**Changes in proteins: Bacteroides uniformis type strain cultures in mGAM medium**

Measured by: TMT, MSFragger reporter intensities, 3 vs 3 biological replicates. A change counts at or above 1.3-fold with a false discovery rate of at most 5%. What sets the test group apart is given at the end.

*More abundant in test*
HlyD family efflux transporter periplasmic adaptor subunit (BACUNI_01927): 5.4-fold, 3/3 agree; Efflux transporter, RND family, MFP subunit (BACUNI_00508): 5-fold, 3/3 agree; ABC transporter, ATP-binding protein (BACUNI_01929): 4.4-fold, 3/3 agree; Transport permease protein (BACUNI_01930): 4.2-fold, 3/3 agree; Transporter (BACUNI_01926): 3.1-fold, 3/3 agree; Efflux transporter, outer membrane factor lipoprotein, NodT family (BACUNI_00510): 3-fold, 3/3 agree; Putative ATP synthase F0, A subunit (BACUNI_00509): 2.6-fold, 3/3 agree; ABC-2 type transporter (BACUNI_01932): 2.5-fold, 3/3 agree; Tat pathway signal sequence domain protein (BACUNI_01475): 1.6-fold, 3/3 agree; Carboxypeptidase-like regulatory domain-containing protein (BACUNI_01451): 1.5-fold, 3/3 agree; Glutamine amidotransferase, class I (BACUNI_01869): 1.5-fold, 3/3 agree; Putative glutamate/gamma-aminobutyrate antiporter (BACUNI_04283): 1.4-fold, 3/3 agree.
Glutamate decarboxylase (BACUNI_04280): 1.3-fold, 3/3 agree; DUF4136 domain-containing protein (BACUNI_00388): 1.3-fold, 3/3 agree; indole-3-glycerol-phosphate synthase (trpC): 1.3-fold, 3/3 agree; Uncharacterized protein (BACUNI_00212): 1.3-fold, 3/3 agree; histidine kinase (BACUNI_00128): 1.3-fold, 3/3 agree; RND transporter, HAE1 family (BACUNI_00750): 1.3-fold, 3/3 agree; Outer membrane protein beta-barrel domain-containing protein (BACUNI_00391): 1.3-fold, 3/3 agree.

The comparison: erythromycin plus dicumarol (30 min) vs untreated. Mid-exponential Bacteroides uniformis cultures in mGAM medium were exposed for 30 minutes to erythromycin together with dicumarol, and compared with untreated cultures. Dicumarol is a coumarin anticoagulant that antagonizes vitamin K. At sub-inhibitory levels it protects Bacteroidaceae from macrolides, and erythromycin alone does not give this protection.

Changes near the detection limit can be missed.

Two transporter operons dominate the increases. One is the tripartite RND-type efflux system BACUNI_00508–00510, whose middle gene is annotated here as an ATP synthase subunit but forms the inner-membrane pump. The other is the ABC-type cluster BACUNI_01926–01932.